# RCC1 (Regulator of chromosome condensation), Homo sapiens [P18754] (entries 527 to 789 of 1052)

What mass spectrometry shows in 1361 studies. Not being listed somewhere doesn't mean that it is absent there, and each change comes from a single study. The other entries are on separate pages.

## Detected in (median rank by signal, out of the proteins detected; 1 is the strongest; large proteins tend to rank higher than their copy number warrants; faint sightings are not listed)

- iPSC-derived microglia — #1500 of 6700 (2 studies, 1100 to 2000)
- iPS cells — #1100 of 3400 (5 studies, 550 to 1200)
- iPSC-derived midbrain progenitor cells — #1500 of 6700 (1 study)
- CD3+ T cells — #1000 of 3100 (1 study)
- fibroblasts — #1400 of 5700 (6 studies, 290 to 2600)
- honeycomb cyst airway — #1100 of 3500 (1 study)
- bone marrow leukemic blasts — #880 of 2200 (1 study)
- gastric tumor tissue immune cells — #760 of 1600 (1 study)
- NCI-H1650 cells — #1100 of 3300 (1 study)
- pancreatic neuroendocrine neoplasm — #1600 of 7000 (1 study)
- SUIT-2.028 cells — #800 of 1700 (1 study)
- conventional CD4+ T cells — #1000 of 3000 (1 study)
- kidney tubular epithelial cells — #1800 of 9200 (1 study)
- kidney organoids — #1200 of 3800 (2 studies, 1100 to 1200)
- ChiPS4 cells — #1200 of 3900 (1 study)
- A549 cells (Homo sapiens with Severe acute respiratory syndrome coronavirus 2) — #1200 of 4100 (4 studies, 720 to 2300)
- intracellular in epithelial cells (Pseudomonas aeruginosa with Homo sapiens) — #1300 of 4200 (1 study)
- skull bone marrow — #1300 of 4300 (1 study)
- bile duct — #1300 of 4600 (1 study)
- astrocytes (Homo sapiens with Human immunodeficiency virus 1 with Severe acute respiratory syndrome coronavirus 2) — #1400 of 5600 (1 study)
- WaGa cells (Homo sapiens with Merkel cell polyomavirus) — #1200 of 4200 (1 study)
- oral squamous cell carcinoma tissue — #800 of 1700 (1 study)
- C3A cells — #1100 of 3400 (1 study)
- nasal epithelium ALI culture (Homo sapiens with Severe acute respiratory syndrome coronavirus 2) — #1300 of 4300 (1 study)
- pericytes (Homo sapiens with Severe acute respiratory syndrome coronavirus 2) — #1600 of 6500 (1 study)
- QH cells — #1200 of 3500 (1 study)
- LX-2 cells — #1700 of 7300 (2 studies, 1500 to 1800)
- skeletal muscle myotubes — #1100 of 3400 (2 studies, 770 to 1500)
- Purkinje cells — #1100 of 3400 (1 study)
- CD8+ T cells — #950 of 2400 (2 studies, 850 to 1100)
- astrocytes — #1200 of 4000 (3 studies, 690 to 1500)
- MDA-MB-436 cells — #800 of 1600 (1 study)
- cerebellar white matter — #590 of 890 (1 study)
- SET-2 cells — #1500 of 5900 (1 study)
- organotypic epidermis — #1600 of 6700 (1 study)
- myoblasts — #1200 of 3400 (1 study)
- dental pulp stem cells — #1300 of 4400 (1 study)
- HFFF-TERT fibroblasts (Homo sapiens with human cytomegalovirus) — #1500 of 5800 (1 study)
- cortical organoids — #1400 of 4900 (4 studies, 890 to 2500)
- iPSC-derived cardiomyocytes — #1100 of 3300 (7 studies, 590 to 1900)
- pericytes (Homo sapiens with Human immunodeficiency virus 1 with Severe acute respiratory syndrome coronavirus 2) — #1600 of 6500 (1 study)
- lung adenocarcinoma — #1400 of 4800 (2 studies, 520 to 2300)
- iPSC-derived cortical neurons — #1500 of 5500 (2 studies, 1000 to 1900)
- oral squamous cell carcinoma — #1400 of 4600 (1 study)
- skin fibroblasts — #1300 of 4300 (8 studies, middle half 930 to 1400)
- Merkel cell carcinoma xenograft tumor (Homo sapiens with Mus musculus) — #2100 of 11000 (1 study)
- nasal epithelium ALI culture — #1300 of 4300 (1 study)
- esophagus — #1600 of 5800 (3 studies, 860 to 2100)
- HFF-1 cells (Homo sapiens with Monkeypox virus) — #1100 of 3000 (1 study)
- SEM cells — #1800 of 8100 (1 study)
- monocyte-derived macrophages — #1600 of 5800 (5 studies, 1100 to 2200)
- SU-DIPGXIII cells — #1000 of 2600 (1 study)
- cardiac organoids — #1500 of 5200 (2 studies, 1100 to 1800)
- UMRC-2 cells — #1000 of 2400 (1 study)
- peripheral blood mononuclear cells — #1600 of 5900 (5 studies, 1200 to 3100)
- skin organoid epidermis — #1700 of 7100 (1 study)
- astrocytes (Homo sapiens with Severe acute respiratory syndrome coronavirus 2) — #1500 of 5600 (1 study)
- meibomian gland carcinoma cells — #1300 of 3800 (1 study)
- hTERT RPE-1 cells — #1800 of 7100 (3 studies, 1000 to 2000)
- bone marrow stromal stem cells — #1300 of 3700 (1 study)
- HFF-1 cells (Homo sapiens with Human betaherpesvirus 5) — #1500 of 5100 (1 study)
- iPSC-derived dopaminergic neurons — #2000 of 8800 (1 study)
- microglia — #1800 of 7200 (1 study)
- low-density neutrophils — #1200 of 3200 (1 study)
- myotubes — #1300 of 3700 (2 studies, 1000 to 1500)
- KGN cells — #1400 of 4100 (3 studies, 1300 to 1900)
- lymphoma cell lines — #2000 of 9100 (1 study)
- synovial fibroblasts — #1600 of 6000 (1 study)
- endometrium — #1300 of 4000 (1 study)
- PeTa cells — #1300 of 3700 (1 study)
- gingival fibroblasts (Homo sapiens with Human alphaherpesvirus 1) — #1500 of 5200 (1 study)
- NT2-D1 cells — #1500 of 4800 (1 study)
- olfactory neuroepithelial cells — #1200 of 2900 (1 study)
- lung — #1400 of 4000 (8 studies, middle half 930 to 1500)
- cultured adipocytes — #1700 of 6000 (1 study)
- brainstem — #1400 of 4000 (1 study)
- podocytes — #1100 of 2700 (2 studies, 920 to 1300)
- myoblasts (Homo sapiens with Zika virus) — #1200 of 3300 (1 study)
- HCC1937 cells — #1400 of 4100 (1 study)
- colorectal tumor — #1500 of 5100 (4 studies, 1400 to 3100)
- RCC4 cells — #1700 of 6300 (1 study)
- AMO-1 cells — #1400 of 3900 (2 studies, 1100 to 1600)
- HFF-1 cells — #1500 of 4700 (4 studies, 1200 to 1800)
- bone marrow mesenchymal progenitor cells — #1300 of 3500 (1 study)
- bone marrow mesenchymal stromal cells — #1500 of 4800 (2 studies, 1400 to 1700)
- spleen — #1300 of 3200 (1 study)
- retinal pigment epithelium — #1900 of 7100 (1 study)
- brainstem organoids — #1200 of 3000 (1 study)
- MKL-1 cells (Homo sapiens with Merkel cell polyomavirus) — #1400 of 3900 (1 study)
- jejunal mucosa — #1800 of 6400 (1 study)
- dermal fibroblasts — #1700 of 5700 (9 studies, middle half 1200 to 1800)
- placental villi (Homo sapiens with Zika virus) — #1300 of 3200 (1 study)
- placental villi — #1300 of 3200 (1 study)
- mesenchymal stem cells — #1600 of 4800 (4 studies, 1400 to 2200)
- urothelial cells — #2000 of 7500 (1 study)
- embryoid bodies — #1900 of 7200 (1 study)
- cardiac fibroblasts — #1300 of 3200 (2 studies, 1200 to 1300)
- blood neutrophils — #1400 of 4000 (7 studies, 1300 to 1700)
- HCA2 fibroblasts — #1000 of 2000 (1 study)
- urothelial cells (Homo sapiens with BK polyomavirus) — #2000 of 7500 (1 study)
- HFFF-TERT fibroblasts — #1900 of 6900 (2 studies, 1800 to 2000)
- OKF6/TERT1 cells — #1500 of 4100 (1 study)
- colon — #1500 of 4400 (6 studies, 760 to 2200)
- pancreas — #1600 of 4500 (5 studies, 290 to 1700)
- epithelial cells — #1200 of 2900 (1 study)
- placenta — #1100 of 2100 (2 studies, 1000 to 1100)
- pancreatic stroma — #1100 of 2000 (1 study)
- Mast97 cells — #2200 of 8700 (1 study)
- HFFF-TERT fibroblasts (Homo sapiens with Vaccinia virus) — #2000 of 6900 (2 studies, 1800 to 2100)
- testis — #1800 of 5700 (1 study)
- MAST109 cells — #2200 of 8700 (1 study)
- urinary bladder — #1600 of 4600 (1 study)
- HK-2 cells — #1600 of 4600 (2 studies, 660 to 2600)
- synovial membrane — #2000 of 7000 (1 study)
- HLE-B3 cells — #1600 of 4600 (1 study)
- cortical neurons — #1100 of 2200 (1 study)
- UPMD2 cells — #1300 of 3200 (1 study)
- bone marrow plasma cells — #1700 of 4900 (2 studies, 1200 to 2100)
- midbrain organoids — #1600 of 4400 (2 studies, 1200 to 2000)
- hepatocyte spheroids — #1400 of 3200 (3 studies, 960 to 2100)
- umbilical cord blood — #1100 of 2200 (1 study)
- iPSC-derived macrophages — #1600 of 4500 (4 studies, 890 to 2300)
- cardiac microtissue — #1400 of 3300 (1 study)
- alveolar type 2 epithelial cells — #1200 of 2600 (1 study)
- jejunal enterocytes — #1900 of 6200 (1 study)
- HFFF-TERT fibroblasts (Homo sapiens with Human betaherpesvirus 5) — #2100 of 7000 (2 studies)
- differentiated SH-SY5Y cells — #910 of 1300 (1 study)
- air-liquid interface bronchial epithelial cultures (Homo sapiens with Rhinovirus C) — #1100 of 1900 (1 study)
- skull — #1600 of 4200 (2 studies, 1400 to 1900)
- fibroblasts (Homo sapiens with human cytomegalovirus) — #2100 of 6600 (1 study)
- THP-1 macrophages (Homo sapiens with Vaccinia virus) — #2200 of 7200 (1 study)
- B cells — #1400 of 2900 (3 studies, 870 to 2600)
- NB1 cells — #2300 of 8300 (2 studies, 1300 to 3400)
- bone marrow mesenchymal stem cells — #1900 of 5500 (2 studies, 1900 to 2000)
- 3D bone model — #1500 of 3300 (1 study)
- K029A cells — #2100 of 6600 (1 study)
- pancreatic islets — #2000 of 5800 (2 studies, 1900 to 2100)
- ovary — #1600 of 3600 (2 studies)
- SCC61 cells — #1500 of 3300 (1 study)
- colon goblet cells — #2200 of 6800 (1 study)
- KCNR cells — #2500 of 8700 (1 study)
- macrophages — #1600 of 3600 (2 studies, 920 to 2300)
- renal proximal tubular epithelial cells — #2300 of 7500 (1 study)
- thyroid gland — #1700 of 4100 (2 studies, 1400 to 2100)
- NCI-H292 cells — #1200 of 2000 (1 study)
- pancreatic tumor — #1900 of 5100 (4 studies, 1300 to 2900)
- RPE1 cells — #1500 of 3000 (5 studies, 600 to 1500)
- skin-derived mast cells — #1700 of 4100 (1 study)
- iPSC-derived midbrain dopaminergic neurons — #2200 of 6800 (2 studies, 890 to 3600)
- adipose-derived stem cells — #1500 of 3100 (1 study)
- olfactory mucosa — #1600 of 3300 (1 study)
- lymph node — #1200 of 2000 (1 study)
- monocytes — #1500 of 2900 (4 studies, 840 to 1700)
- renal proximal tubular epithelial cells (Homo sapiens with BK polyomavirus) — #2400 of 7500 (1 study)
- MRC-5 cells — #1900 of 4700 (2 studies, 1500 to 2400)
- lung microvascular endothelial cells — #1900 of 4600 (1 study)
- triple-negative breast cancer cells — #1300 of 2300 (1 study)
- cytotrophoblast progenitor cells — #1500 of 2900 (1 study)
- THP-1 cells (Homo sapiens with Mycobacterium marinum) — #1500 of 3100 (1 study)
- monocytes (Homo sapiens with Zika virus) — #1500 of 2800 (1 study)
- MRC-5 cells (Homo sapiens with Simian adenovirus Y25 with Severe acute respiratory syndrome coronavirus 2) — #2200 of 5900 (1 study)
- kidney tubules — #2000 of 5000 (1 study)
- BJ fibroblasts — #1400 of 2500 (1 study)
- hepatic progenitor cells — #1600 of 3400 (1 study)
- mature monocyte-derived dendritic cells (Homo sapiens with human herpesvirus 2) — #1800 of 3800 (1 study)
- hepatic stellate cells — #2300 of 6400 (1 study)
- intrahepatic cholangiocarcinoma cell lines — #1500 of 2700 (1 study)
- pancreatic β-like cell spheroids — #1400 of 2400 (1 study)
- adrenal gland — #2400 of 6900 (2 studies, 2200 to 2600)
- TIG-3 cells — #2400 of 6700 (1 study)
- craniopharyngioma — #1700 of 3600 (1 study)
- soleus muscle — #1700 of 3600 (1 study)
- anterior lens capsule — #2200 of 5500 (1 study)
- colon mucosa — #1800 of 3700 (4 studies, 1600 to 2000)
- fibroblasts (Homo sapiens with Murine respirovirus) — #2500 of 7300 (1 study)
- semen — #1200 of 1800 (1 study)
- neutrophils — #1600 of 3100 (4 studies, 1200 to 1700)
- double-positive cells — #2300 of 5800 (1 study)
- mesangial cells — #2500 of 6800 (1 study)
- decidua — #1300 of 1900 (1 study)
- adipocytes — #1600 of 3000 (1 study)
- melanoma tumor — #1600 of 2700 (1 study)
- stem cell-derived cardiomyocyte aggregates — #1900 of 4000 (1 study)
- kidney — #1900 of 3900 (5 studies, 960 to 3100)
- hTERT-BJ-5ta fibroblasts — #1500 of 2300 (1 study)
- neurons — #2300 of 5800 (1 study)
- SeAx cells — #1800 of 3500 (1 study)
- foreskin fibroblasts — #1700 of 3000 (3 studies, 1500 to 3300)
- nasal mucosa — #1900 of 4000 (1 study)
- dermis — #1500 of 2500 (2 studies, 1300 to 1700)
- skin mast cells — #1700 of 2900 (1 study)
- IMR-90 cells — #2700 of 7500 (1 study)
- liver — #2100 of 4800 (17 studies, middle half 1900 to 2300)
- MDA-MB-231-LM2 cells — #2300 of 5600 (1 study)
- high-grade glioma — #1800 of 3500 (2 studies, 1400 to 2300)
- metastatic tumor — #1400 of 2100 (1 study)
- stratum corneum — #1800 of 3500 (1 study)
- teratoma — #1800 of 3400 (1 study)
- intestine — #1600 of 2600 (1 study)
- head and neck squamous cell carcinoma tumor — #3000 of 9200 (1 study)
- monocyte-derived mature dendritic cells (Homo sapiens with Human alphaherpesvirus 2) — #1900 of 3900 (1 study)
- esophageal epithelium — #1600 of 2500 (1 study)
- GSC456 glioblastoma stem cells — #2700 of 7000 (1 study)
- glioblastoma tumor — #1800 of 3100 (1 study)
- adipose tissue mast cells — #1700 of 3000 (1 study)
- skeletal muscle — #2200 of 4700 (3 studies, 860 to 2600)
- dentate gyrus — #2300 of 4900 (1 study)
- mature monocyte-derived dendritic cells (Homo sapiens with human herpesvirus 1) — #2000 of 3800 (1 study)
- mature monocyte-derived dendritic cells — #2000 of 3800 (1 study)
- cartilage chondrocytes — #1800 of 3100 (1 study)
- trigeminal ganglion — #1600 of 2300 (1 study)
- coronary artery smooth muscle cells — #2000 of 3600 (2 studies, 1800 to 2200)
- germinal vesicle oocytes — #2600 of 6000 (1 study)
- skin — #2000 of 3600 (8 studies, middle half 1800 to 2300)
- hepatocytes — #2000 of 3500 (7 studies, 1500 to 2100)
- granulosa cells — #2300 of 4600 (3 studies, 1800 to 2600)
- monocyte-derived mature dendritic cells — #2100 of 3900 (1 study)
- monocyte-derived mature dendritic cells (Homo sapiens with Human alphaherpesvirus 1) — #2200 of 3900 (1 study)
- subcutaneous adipose tissue — #2400 of 4800 (2 studies, 2000 to 2800)
- cerebellum — #2100 of 3800 (2 studies, 1900 to 2400)
- iPSC-derived astrocytes (Homo sapiens with JC polyomavirus) — #3000 of 7600 (1 study)
- WI-38 cells — #1700 of 2500 (1 study)
- osteoblasts — #2900 of 7100 (1 study)
- HaCaT cells (Homo sapiens with Human alphaherpesvirus 1) — #2700 of 5800 (1 study)
- induced hepatocytes — #2700 of 5900 (1 study)
- OCI cells — #1900 of 2900 (1 study)
- brain — #2600 of 5100 (3 studies, 1400 to 3000)
- stem cell-derived cerebral organoids — #2700 of 5600 (1 study)
- left ventricle — #3000 of 6700 (2 studies, 2400 to 3500)
- myocardium — #2800 of 6000 (1 study)
- hippocampal graft (Homo sapiens with Mus musculus) — #3300 of 7600 (1 study)
- cerebral cortex — #3000 of 6100 (2 studies, 2900 to 3100)
- aortic valve — #2400 of 3800 (1 study)
- ileum — #2300 of 3500 (1 study)
- RERF-LC-KJ cells — #2200 of 3300 (1 study)
- interventricular septum — #2900 of 5400 (1 study)
- liver spheroids — #3000 of 5900 (1 study)
- heart left ventricle — #3300 of 6800 (2 studies, 3100 to 3500)
- kidney cortex — #3200 of 6200 (1 study)
- pleura — #3000 of 5500 (1 study)
- HFFF2 cells (Homo sapiens with Human betaherpesvirus 5) — #3500 of 6800 (1 study)
- HFFF2 cells — #3600 of 6700 (1 study)
- differentiated neural progenitor cells — #3400 of 5900 (1 study)
- prefrontal cortex — #4200 of 8500 (1 study)
- kidney tubulointerstitium — #3800 of 6800 (1 study)
- substantia nigra — #3500 of 5200 (1 study)
- thoracic aorta — #4100 of 6800 (1 study)

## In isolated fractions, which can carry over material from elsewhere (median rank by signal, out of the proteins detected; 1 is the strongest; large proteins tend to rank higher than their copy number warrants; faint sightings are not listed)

- HAP1 cells, nucleus — #60 of 2400 (1 study)
- BEAS-2B cells, nucleus — #87 of 3600 (1 study)
- HEK293 cells, nucleus — #52 of 1200 (1 study)
- KBM-7 cells, chromatin — #100 of 3200 (1 study)
- U2OS cells, chromatin — #130 of 3600 (2 studies, 99 to 160)
- SU-DHL-5 cells, chromatin — #150 of 3400 (1 study)
- glioblastoma cells, mitochondria-associated membranes — #220 of 7500 (1 study)
- HEK293 cells, Sarkosyl-soluble fraction — #150 of 3300 (1 study)
- HCT116 cells, nucleus — #150 of 3100 (4 studies, 51 to 370)
- HEK293T cells, lysosomes — #140 of 2700 (1 study)
- HEK293 cells, nucleoplasm — #170 of 3700 (2 studies, 94 to 250)
- HL-60 cells, nucleus — #120 of 1600 (2 studies, 50 to 180)
- MDA-MB-231 cells, nucleus — #210 of 4600 (1 study)
- HEK293F cells, nucleus — #220 of 5100 (1 study)
- Jurkat cells, nucleus — #140 of 1900 (1 study)
- pancreatic cancer cell lines, nucleus — #190 of 2800 (1 study)